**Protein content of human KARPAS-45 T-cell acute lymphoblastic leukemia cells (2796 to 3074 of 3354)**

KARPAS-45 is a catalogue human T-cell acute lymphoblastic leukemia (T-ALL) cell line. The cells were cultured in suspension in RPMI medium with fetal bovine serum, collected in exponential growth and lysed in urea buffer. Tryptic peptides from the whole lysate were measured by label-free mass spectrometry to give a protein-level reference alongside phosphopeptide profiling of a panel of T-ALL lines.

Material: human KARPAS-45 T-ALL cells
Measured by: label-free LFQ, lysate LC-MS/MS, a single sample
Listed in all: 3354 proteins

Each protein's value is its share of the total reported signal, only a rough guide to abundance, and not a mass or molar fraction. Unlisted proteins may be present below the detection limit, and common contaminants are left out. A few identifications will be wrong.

| gene name | accession | protein | share (ppm) |
| --- | --- | --- | --- |
| IKZF2/IKZF4 | Q9UKS7 | Zinc finger protein Helios | 11 |
| TRAPPC8 | Q9Y2L5 | Trafficking protein particle complex subunit 8 | 11 |
| GPALPP1 | Q8IXQ4 | GPALPP motifs-containing protein 1 | 11 |
| PPP1R11 | O60927 | E3 ubiquitin-protein ligase PPP1R11 | 11 |
| ANKRD17 | O75179 | Ankyrin repeat domain-containing protein 17 | 11 |
| SRPRA | P08240 | Signal recognition particle receptor subunit alpha | 11 |
| CCNB1 | P14635 | G2/mitotic-specific cyclin-B1 | 11 |
| KIF20A | O95235 | Kinesin-like protein KIF20A | 11 |
| NHLRC2 | Q8NBF2 | NHL repeat-containing protein 2 | 11 |
| SLBP | Q14493 | Histone RNA hairpin-binding protein | 11 |
| CDC16 | Q13042 | Cell division cycle protein 16 homolog | 11 |
| ARHGAP4 | P98171 | Rho GTPase-activating protein 4 | 11 |
| SEL1L | Q9UBV2 | Protein sel-1 homolog 1 | 11 |
| ATP13A1 | Q9HD20 | Endoplasmic reticulum transmembrane helix translocase | 11 |
| MRPL19 | P49406 | Large ribosomal subunit protein bL19m | 11 |
| MYO9B | Q13459 | Unconventional myosin-IXb | 11 |
| SYF2 | O95926 | Pre-mRNA-splicing factor SYF2 | 11 |
| RABGAP1L | Q5R372 | Rab GTPase-activating protein 1-like | 11 |
| SAMSN1/SASH1 | Q9NSI8 | SAM domain-containing protein SAMSN-1 | 10 |
| LSG1 | Q9H089 | Large subunit GTPase 1 homolog | 10 |
| BRAT1 | Q6PJG6 | Integrator complex assembly factor BRAT1 | 10 |
| CAMK1D/CAMK1 | Q8IU85 | Calcium/calmodulin-dependent protein kinase type 1D | 10 |
| RIOX1 | Q9H6W3 | Ribosomal oxygenase 1 | 10 |
| RPS6KA1 | Q15418 | Ribosomal protein S6 kinase alpha-1 | 10 |
| DCUN1D5 | Q9BTE7 | DCN1-like protein 5 | 10 |
| TAF6 | P49848 | Transcription initiation factor TFIID subunit 6 | 10 |
| STIM1/STIM2 | Q13586 | Stromal interaction molecule 1 | 10 |
| WDR6 | Q9NNW5 | tRNA (34-2'-O)-methyltransferase regulator WDR6 | 10 |
| NDE1/NDEL1 | Q9NXR1 | Nuclear distribution protein nudE homolog 1 | 10 |
| COG1 | Q8WTW3 | Conserved oligomeric Golgi complex subunit 1 | 10 |
| EXOC6 | Q8TAG9 | Exocyst complex component 6 | 10 |
| MZT1 | Q08AG7 | Mitotic-spindle organizing protein 1 | 10 |
| GINS2 | Q9Y248 | DNA replication complex GINS protein PSF2 | 10 |
| LARP7 | Q4G0J3 | La-related protein 7 | 10 |
| DSTN | P60981 | Destrin | 10 |
| EP300 | Q09472 | Histone acetyltransferase p300 | 10 |
| NBAS | A2RRP1 | NBAS subunit of NRZ tethering complex | 10 |
| HSDL1 | Q3SXM5 | Inactive hydroxysteroid dehydrogenase-like protein 1 | 10 |
| GOLGA2 | Q08379 | Golgin subfamily A member 2 | 10 |
| GNA15 | P30679 | Guanine nucleotide-binding protein subunit alpha-15 | 10 |
| ARID1B | Q8NFD5 | AT-rich interactive domain-containing protein 1B | 10 |
| MTOR | P42345 | Serine/threonine-protein kinase mTOR | 10 |
| ZNF638 | Q14966 | Zinc finger protein 638 | 10 |
| INTS13 | Q9NVM9 | Integrator complex subunit 13 | 10 |
| ARL8B | Q9NVJ2 | ADP-ribosylation factor-like protein 8B | 10 |
| HLA-E | P13747 | HLA class I histocompatibility antigen, alpha chain E | 10 |
| CDK12 | Q9NYV4 | Cyclin-dependent kinase 12 | 10 |
| DERPC | P0CG12 | Decreased expression in renal and prostate cancer protein | 10 |
| ALKBH5 | Q6P6C2 | RNA demethylase ALKBH5 | 10 |
| STX12 | Q86Y82 | Syntaxin-12 | 10 |
| OIP5 | O43482 | Protein Mis18-beta | 10 |
| CLEC2B | Q92478 | C-type lectin domain family 2 member B | 10 |
| CLPTM1 | O96005 | Putative lipid scramblase CLPTM1 | 10 |
| NIFK | Q9BYG3 | MKI67 FHA domain-interacting nucleolar phosphoprotein | 10 |
| DHX29 | Q7Z478 | ATP-dependent RNA helicase DHX29 | 10 |
| TATDN1 | Q6P1N9 | Deoxyribonuclease TATDN1 | 10 |
| LTV1 | Q96GA3 | Protein LTV1 homolog | 10 |
| OTULIN | Q96BN8 | Ubiquitin thioesterase otulin | 10 |
| DTNBP1 | Q96EV8 | Dysbindin | 10 |
| PPM1E | Q8WY54 | Protein phosphatase 1E | 9.9 |
| SMAP2 | Q8WU79 | Stromal membrane-associated protein 2 | 9.9 |
| HAUS7 | Q99871 | HAUS augmin-like complex subunit 7 | 9.9 |
| MRPS2 | Q9Y399 | Small ribosomal subunit protein uS2m | 9.9 |
| PRCC | Q92733 | Proline-rich protein PRCC | 9.9 |
| MFF | Q9GZY8 | Mitochondrial fission factor | 9.9 |
| DNMT3A | Q9Y6K1 | DNA (cytosine-5)-methyltransferase 3A | 9.9 |
| PTPRK | Q15262 | Receptor-type tyrosine-protein phosphatase kappa | 9.9 |
| AGPAT5 | Q9NUQ2 | 1-acyl-sn-glycerol-3-phosphate acyltransferase epsilon | 9.9 |
| PPP4R1 | Q8TF05 | Serine/threonine-protein phosphatase 4 regulatory subunit 1 | 9.9 |
| THEM6 | Q8WUY1 | Protein THEM6 | 9.9 |
| CCDC88A | Q3V6T2 | Girdin | 9.9 |
| HSD17B11 | Q8NBQ5 | Estradiol 17-beta-dehydrogenase 11 | 9.9 |
| ZFP91 | Q96JP5 | E3 ubiquitin-protein ligase ZFP91 | 9.8 |
| RNF113A/RNF113B | O15541 | E3 ubiquitin-protein ligase RNF113A | 9.8 |
| MRPL9 | Q9BYD2 | Large ribosomal subunit protein bL9m | 9.8 |
| ELP3 | Q9H9T3 | Elongator complex protein 3 | 9.8 |
| EXOC1 | Q9NV70 | Exocyst complex component 1 | 9.7 |
| KRAS | P01116 | GTPase KRas | 9.7 |
| BABAM2 | Q9NXR7 | BRISC and BRCA1-A complex member 2 | 9.7 |
| PDCD2L | Q9BRP1 | Programmed cell death protein 2-like | 9.7 |
| RMDN1 | Q96DB5 | Regulator of microtubule dynamics protein 1 | 9.7 |
| PIGS | Q96S52 | GPI-anchor transamidase component PIGS | 9.7 |
| NDUFS5 | O43920 | NADH dehydrogenase [ubiquinone] iron-sulfur protein 5 | 9.7 |
| HDAC4/HDAC5 | P56524 | Histone deacetylase 4 | 9.7 |
| NR2C2AP | Q86WQ0 | Nuclear receptor 2C2-associated protein | 9.7 |
| BCL2 | P10415 | Apoptosis regulator Bcl-2 | 9.6 |
| ERLEC1 | Q96DZ1 | Endoplasmic reticulum lectin 1 | 9.6 |
| DDX54 | Q8TDD1 | ATP-dependent RNA helicase DDX54 | 9.6 |
| SYAP1 | Q96A49 | Synapse-associated protein 1 | 9.6 |
| NOP14 | P78316 | Nucleolar protein 14 | 9.6 |
| DCUN1D1 | Q96GG9 | DCN1-like protein 1 | 9.6 |
| RNF7 | Q9UBF6 | RING-box protein 2 | 9.5 |
| POMP | Q9Y244 | Proteasome maturation protein | 9.5 |
| SUN2 | Q9UH99 | SUN domain-containing protein 2 | 9.5 |
| MED17 | Q9NVC6 | Mediator of RNA polymerase II transcription subunit 17 | 9.5 |
| MED29 | Q9NX70 | Mediator of RNA polymerase II transcription subunit 29 | 9.5 |
| SPIN1/SPIN3 | Q9Y657 | Spindlin-1 | 9.5 |
| LIN54 | Q6MZP7 | Protein lin-54 homolog | 9.4 |
| PCCA | P05165 | Propionyl-CoA carboxylase alpha chain, mitochondrial | 9.4 |
| SUPV3L1 | Q8IYB8 | ATP-dependent RNA helicase SUPV3L1, mitochondrial | 9.4 |
| WDR11 | Q9BZH6 | WD repeat-containing protein 11 | 9.4 |
| TRAF2 | Q12933 | TNF receptor-associated factor 2 | 9.4 |
| WDFY1 | Q8IWB7 | WD repeat and FYVE domain-containing protein 1 | 9.4 |
| ESF1 | Q9H501 | ESF1 homolog | 9.4 |
| ANKS1A | Q92625 | Ankyrin repeat and SAM domain-containing protein 1A | 9.4 |
| TWF1 | Q12792 | Twinfilin-1 | 9.4 |
| TTC33 | Q6PID6 | Tetratricopeptide repeat protein 33 | 9.3 |
| SMC5 | Q8IY18 | Structural maintenance of chromosomes protein 5 | 9.3 |
| MRPL48 | Q96GC5 | Large ribosomal subunit protein mL48 | 9.3 |
| S100A10 | P60903 | Protein S100-A10 | 9.3 |
| KIAA1143 | Q96AT1 | Uncharacterized protein KIAA1143 | 9.3 |
| UBL4A | P11441 | Ubiquitin-like protein 4A | 9.2 |
| LYPLAL1 | Q5VWZ2 | Lysophospholipase-like protein 1 | 9.2 |
| UQCC2 | Q9BRT2 | Ubiquinol-cytochrome c reductase complex assembly factor 2 | 9.2 |
| NUF2 | Q9BZD4 | Kinetochore protein Nuf2 | 9.2 |
| HCCS | P53701 | Holocytochrome c-type synthase | 9.2 |
| HARS2 | P49590 | Histidine--tRNA ligase, mitochondrial | 9.2 |
| RAB8B/RAB15 | Q92930 | Ras-related protein Rab-8B | 9.2 |
| RLIG1 | Q8N999 | RNA ligase 1 | 9.1 |
| TOP3A | Q13472 | DNA topoisomerase 3-alpha | 9.1 |
| ATF7IP | Q6VMQ6 | Activating transcription factor 7-interacting protein 1 | 9.1 |
| CAPN7 | Q9Y6W3 | Calpain-7 | 9.1 |
| TONSL | Q96HA7 | Tonsoku-like protein | 9.1 |
| CC2D1A | Q6P1N0 | Coiled-coil and C2 domain-containing protein 1A | 9.1 |
| PGGT1B | P53609 | Geranylgeranyl transferase type-1 subunit beta | 9.1 |
| MEPCE | Q7L2J0 | 7SK snRNA methylphosphate capping enzyme | 9.1 |
| SIRT1 | Q96EB6 | NAD-dependent protein deacetylase sirtuin-1 | 9.1 |
| MSTO1 | Q9BUK6 | Protein misato homolog 1 | 9.1 |
| TRIM56 | Q9BRZ2 | E3 ubiquitin-protein ligase TRIM56 | 9.1 |
| TOX4 | O94842 | TOX high mobility group box family member 4 | 9 |
| RBM5 | P52756 | RNA-binding protein 5 | 9 |
| STX8 | Q9UNK0 | Syntaxin-8 | 9 |
| CHEK2 | O96017 | Serine/threonine-protein kinase Chk2 | 8.9 |
| RBBP6 | Q7Z6E9 | E3 ubiquitin-protein ligase RBBP6 | 8.9 |
| INTS11 | Q5TA45 | Integrator complex subunit 11 | 8.9 |
| TDP1 | Q9NUW8 | Tyrosyl-DNA phosphodiesterase 1 | 8.9 |
| ELMO2 | Q96JJ3 | Engulfment and cell motility protein 2 | 8.9 |
| RFK | Q969G6 | Riboflavin kinase | 8.9 |
| STRIP1/STRIP2 | Q5VSL9 | Striatin-interacting protein 1 | 8.8 |
| NMD3 | Q96D46 | 60S ribosomal export protein NMD3 | 8.8 |
| GCAT | O75600 | 2-amino-3-ketobutyrate coenzyme A ligase, mitochondrial | 8.8 |
| INPP5D/CLNK | Q92835 | Phosphatidylinositol 3,4,5-trisphosphate 5-phosphatase 1 | 8.8 |
| GOLT1B | Q9Y3E0 | Vesicle transport protein GOT1B | 8.8 |
| RABL6 | Q3YEC7 | Rab-like protein 6 | 8.8 |
| ABRAXAS2 | Q15018 | BRISC complex subunit Abraxas 2 | 8.8 |
| OARD1 | Q9Y530 | ADP-ribose glycohydrolase OARD1 | 8.8 |
| TBK1 | Q9UHD2 | Serine/threonine-protein kinase TBK1 | 8.7 |
| ACTR5 | Q9H9F9 | Actin-related protein 5 | 8.7 |
| COQ9 | O75208 | Ubiquinone biosynthesis protein COQ9, mitochondrial | 8.7 |
| HOOK3 | Q86VS8 | Protein Hook homolog 3 | 8.7 |
| EXOC3 | O60645 | Exocyst complex component 3 | 8.7 |
| RUFY3 | Q7L099 | Protein RUFY3 | 8.7 |
| ERC1/ERC2 | Q8IUD2 | ELKS/Rab6-interacting/CAST family member 1 | 8.7 |
| NABP2/NABP1 | Q9BQ15 | SOSS complex subunit B1 | 8.7 |
| PDPK1/PDPK2P | O15530 | 3-phosphoinositide-dependent protein kinase 1 | 8.6 |
| TLK1 | Q9UKI8 | Serine/threonine-protein kinase tousled-like 1 | 8.6 |
| POP1 | Q99575 | Ribonucleases P/MRP protein subunit POP1 | 8.6 |
| TRIAP1 | O43715 | TP53-regulated inhibitor of apoptosis 1 | 8.6 |
| PRCP | P42785 | Lysosomal Pro-X carboxypeptidase | 8.6 |
| GNB4 | Q9HAV0 | Guanine nucleotide-binding protein subunit beta-4 | 8.6 |
| GATD1 | Q8NB37 | Glutamine amidotransferase-like class 1 domain-containing protein 1 | 8.5 |
| CWC22 | Q9HCG8 | Pre-mRNA-splicing factor CWC22 homolog | 8.5 |
| MRPL44 | Q9H9J2 | Large ribosomal subunit protein mL44 | 8.5 |
| MGAT2 | Q10469 | Alpha-1,6-mannosyl-glycoprotein 2-beta-N-acetylglucosaminyltransferase | 8.5 |
| NARS2 | Q96I59 | Asparaginyl-tRNA synthetase | 8.5 |
| EXOC8 | Q8IYI6 | Exocyst complex component 8 | 8.5 |
| C5orf22 | Q49AR2 | UPF0489 protein C5orf22 | 8.5 |
| SAP130 | Q9H0E3 | Histone deacetylase complex subunit SAP130 | 8.5 |
| ARAP1 | Q96P48 | Arf-GAP with Rho-GAP domain, ANK repeat and PH domain-containing protein 1 | 8.5 |
| MRPL35 | Q9NZE8 | Large ribosomal subunit protein bL35m | 8.4 |
| VIRMA | Q69YN4 | Protein virilizer homolog | 8.4 |
| ANKRD28 | O15084 | Serine/threonine-protein phosphatase 6 regulatory ankyrin repeat subunit A | 8.4 |
| PITPNC1 | Q9UKF7 | Cytoplasmic phosphatidylinositol transfer protein 1 | 8.4 |
| KIAA2013 | Q8IYS2 | Uncharacterized protein KIAA2013 | 8.4 |
| ZMYND11 | Q15326 | Zinc finger MYND domain-containing protein 11 | 8.4 |
| DCTN5 | Q9BTE1 | Dynactin subunit 5 | 8.4 |
| MAVS | Q7Z434 | Mitochondrial antiviral-signaling protein | 8.4 |
| DHRS4/DHRS4L1 | Q9BTZ2 | Dehydrogenase/reductase SDR family member 4 | 8.4 |
| SPEN | Q96T58 | Msx2-interacting protein | 8.4 |
| ELP5 | Q8TE02 | Elongator complex protein 5 | 8.4 |
| TMED3 | Q9Y3Q3 | Transmembrane emp24 domain-containing protein 3 | 8.4 |
| MRPS31 | Q92665 | Small ribosomal subunit protein mS31 | 8.4 |
| PMM2 | O15305 | Phosphomannomutase 2 | 8.4 |
| SMAD1/SMAD5 | Q15797 | Mothers against decapentaplegic homolog 1 | 8.3 |
| DCTN6 | O00399 | Dynactin subunit 6 | 8.3 |
| MRM3 | Q9HC36 | rRNA methyltransferase 3, mitochondrial | 8.3 |
| CCS | O14618 | Copper chaperone for superoxide dismutase | 8.3 |
| SLC7A6 | Q92536 | Y+L amino acid transporter 2 | 8.3 |
| Q6ZSR9 | Q6ZSR9 | Uncharacterized protein FLJ45252 | 8.3 |
| MAX | P61244 | Protein max | 8.2 |
| TAF7 | Q15545 | Transcription initiation factor TFIID subunit 7 | 8.2 |
| SMAP1 | Q8IYB5 | Stromal membrane-associated protein 1 | 8.2 |
| MIA3 | Q5JRA6 | Transport and Golgi organization protein 1 homolog | 8.2 |
| ITPR2 | Q14571 | Inositol 1,4,5-trisphosphate-gated calcium channel ITPR2 | 8.2 |
| OTUD6B | Q8N6M0 | Deubiquitinase OTUD6B | 8.2 |
| HECTD3 | Q5T447 | E3 ubiquitin-protein ligase HECTD3 | 8.1 |
| TBC1D10B | Q4KMP7 | TBC1 domain family member 10B | 8.1 |
| PEX11B | O96011 | Peroxisomal membrane protein 11B | 8.1 |
| CCNT1 | O60563 | Cyclin-T1 | 8.1 |
| NEGR1 | Q7Z3B1 | Neuronal growth regulator 1 | 8.1 |
| CDS2 | O95674 | Phosphatidate cytidylyltransferase 2 | 8.1 |
| GDPGP1 | Q6ZNW5 | GDP-D-glucose phosphorylase 1 | 8 |
| CENPH | Q9H3R5 | Centromere protein H | 8 |
| CNOT6L | Q96LI5 | CCR4-NOT transcription complex subunit 6-like | 8 |
| ILK | Q13418 | Scaffold protein ILK | 8 |
| MNAT1 | P51948 | CDK-activating kinase assembly factor MAT1 | 7.9 |
| REL | Q04864 | Proto-oncogene c-Rel | 7.9 |
| BPTF | Q12830 | Nucleosome-remodeling factor subunit BPTF | 7.9 |
| TRIM65 | Q6PJ69 | E3 ubiquitin-protein ligase TRIM65 | 7.9 |
| TSSC4 | Q9Y5U2 | U5 small nuclear ribonucleoprotein TSSC4 | 7.9 |
| SMC6 | Q96SB8 | Structural maintenance of chromosomes protein 6 | 7.9 |
| TTC5 | Q8N0Z6 | Tetratricopeptide repeat protein 5 | 7.9 |
| NSL1 | Q96IY1 | Kinetochore-associated protein NSL1 homolog | 7.9 |
| VPS50 | Q96JG6 | Syndetin | 7.9 |
| CD8A | P01732 | T-cell surface glycoprotein CD8 alpha chain | 7.8 |
| INA | Q16352 | Alpha-internexin | 7.8 |
| TRMT1 | Q9NXH9 | tRNA (guanine(26)-N(2))-dimethyltransferase | 7.8 |
| SPAST | Q9UBP0 | Spastin | 7.8 |
| KNOP1 | Q1ED39 | Lysine-rich nucleolar protein 1 | 7.8 |
| ASPSCR1 | Q9BZE9 | Tether containing UBX domain for GLUT4 | 7.8 |
| COG8 | Q96MW5 | Conserved oligomeric Golgi complex subunit 8 | 7.8 |
| VPS51 | Q9UID3 | Vacuolar protein sorting-associated protein 51 homolog | 7.8 |
| IKZF3 | Q9UKT9 | Zinc finger protein Aiolos | 7.8 |
| PXDN | Q92626 | Peroxidasin homolog | 7.7 |
| LDAH | Q9H6V9 | Lipid droplet-associated hydrolase | 7.7 |
| YPEL5 | P62699 | Protein yippee-like 5 | 7.7 |
| ZHX2 | Q9Y6X8 | Zinc fingers and homeoboxes protein 2 | 7.7 |
| KNTC1 | P50748 | Kinetochore-associated protein 1 | 7.7 |
| PATL1 | Q86TB9 | Protein PAT1 homolog 1 | 7.7 |
| GMPPA | Q96IJ6 | Mannose-1-phosphate guanylyltransferase regulatory subunit alpha | 7.6 |
| MECP2 | P51608 | Methyl-CpG-binding protein 2 | 7.6 |
| MED24 | O75448 | Mediator of RNA polymerase II transcription subunit 24 | 7.6 |
| VPS45 | Q9NRW7 | Vacuolar protein sorting-associated protein 45 | 7.6 |
| BLOC1S5 | Q8TDH9 | Biogenesis of lysosome-related organelles complex 1 subunit 5 | 7.6 |
| POLR1H | Q9P1U0 | DNA-directed RNA polymerase I subunit RPA12 | 7.6 |
| COG3 | Q96JB2 | Conserved oligomeric Golgi complex subunit 3 | 7.6 |
| KCTD5 | Q9NXV2 | BTB/POZ domain-containing protein KCTD5 | 7.6 |
| AMPD2 | Q01433 | AMP deaminase 2 | 7.6 |
| UQCRQ | O14949 | Cytochrome b-c1 complex subunit 8 | 7.6 |
| BMS1 | Q14692 | Ribosome biogenesis protein BMS1 homolog | 7.6 |
| KDM2A | Q9Y2K7 | Lysine-specific demethylase 2A | 7.5 |
| CCDC51 | Q96ER9 | Mitochondrial potassium channel | 7.5 |
| EPN1/EPN3 | Q9Y6I3 | Epsin-1 | 7.5 |
| DICER1 | Q9UPY3 | Endoribonuclease Dicer | 7.5 |
| RBM6 | P78332 | RNA-binding protein 6 | 7.5 |
| SLC12A2 | P55011 | Solute carrier family 12 member 2 | 7.5 |
| AKT1 | P31749 | RAC-alpha serine/threonine-protein kinase | 7.5 |
| MRPL32 | Q9BYC8 | Large ribosomal subunit protein bL32m | 7.5 |
| PTTG1IP | P53801 | Pituitary tumor-transforming gene 1 protein-interacting protein | 7.4 |
| TRIM27 | P14373 | Zinc finger protein RFP | 7.4 |
| PSD4 | Q8NDX1 | PH and SEC7 domain-containing protein 4 | 7.4 |
| TLE5 | Q08117 | TLE family member 5 | 7.4 |
| TRAPPC11 | Q7Z392 | Trafficking protein particle complex subunit 11 | 7.4 |
| DNAJC10 | Q8IXB1 | DnaJ homolog subfamily C member 10 | 7.3 |
| PCIF1 | Q9H4Z3 | mRNA (2'-O-methyladenosine-N(6)-)-methyltransferase | 7.3 |
| MINPP1 | Q9UNW1 | Multiple inositol polyphosphate phosphatase 1 | 7.3 |
| VLDLR | P98155 | Very low-density lipoprotein receptor | 7.3 |
| SLK | Q9H2G2 | STE20-like serine/threonine-protein kinase | 7.3 |
| INTS4 | Q96HW7 | Integrator complex subunit 4 | 7.3 |
| SLAIN2 | Q9P270 | SLAIN motif-containing protein 2 | 7.3 |
| ANKRD13A/ANKRD13D | Q8IZ07 | Ankyrin repeat domain-containing protein 13A | 7.3 |
| TRIM26 | Q12899 | Tripartite motif-containing protein 26 | 7.3 |
| DDX52 | Q9Y2R4 | Probable ATP-dependent RNA helicase DDX52 | 7.2 |
| TRAFD1 | O14545 | TRAF-type zinc finger domain-containing protein 1 | 7.2 |
| SHOC2 | Q9UQ13 | Leucine-rich repeat protein SHOC-2 | 7.2 |
| WEE1 | P30291 | Wee1-like protein kinase | 7.1 |
| KIF21A | Q7Z4S6 | Kinesin-like protein KIF21A | 7.1 |
| EIF4E2 | O60573 | Eukaryotic translation initiation factor 4E type 2 | 7.1 |
| ZC3H13 | Q5T200 | Zinc finger CCCH domain-containing protein 13 | 7.1 |
| ZMYND8 | Q9ULU4 | MYND-type zinc finger-containing chromatin reader ZMYND8 | 7.1 |
| C17orf75 | Q9HAS0 | Protein Njmu-R1 | 7.1 |
| MIA2 | Q96PC5 | Melanoma inhibitory activity protein 2 | 7.1 |
| TNRC6C/TNRC6A | Q9HCJ0 | Trinucleotide repeat-containing gene 6C protein | 7.1 |
| GTSE1 | Q9NYZ3 | G2 and S phase-expressed protein 1 | 7.1 |
| SCAF1 | Q9H7N4 | Splicing factor, arginine/serine-rich 19 | 7.1 |
| PRUNE1 | Q86TP1 | Exopolyphosphatase PRUNE1 | 7.1 |
| USP19 | O94966 | Ubiquitin carboxyl-terminal hydrolase 19 | 7 |
| ALG1 | Q9BT22 | Chitobiosyldiphosphodolichol beta-mannosyltransferase | 7 |
| SLC35E1 | Q96K37 | Solute carrier family 35 member E1 | 7 |